## Sus scrofa PES1 Pescadillo homolog

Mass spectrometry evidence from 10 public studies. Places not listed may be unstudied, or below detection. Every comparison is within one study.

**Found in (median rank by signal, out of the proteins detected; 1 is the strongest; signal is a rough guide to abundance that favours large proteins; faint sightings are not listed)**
peripheral blood mononuclear cells [#500 of 2800 (1 study)]
breast [#890 of 2200 (1 study)]
granulosa cells [#1300 of 3100 (1 study)]
pancreatic ductal organoids [#2300 of 8300 (1 study)]
IPEC-J2 cells (Sus scrofa with Salmonella enterica) [#1200 of 2100 (1 study)]
anterior pituitary cells [#2200 of 6400 (1 study)]
IPEC-J2 cells [#1300 of 2000 (1 study)]
cecum [#2100 of 3500 (1 study)]
pancreas [#3200 of 6500 (2 studies, 2900 to 3400)]
lung [#4200 of 6100 (1 study)]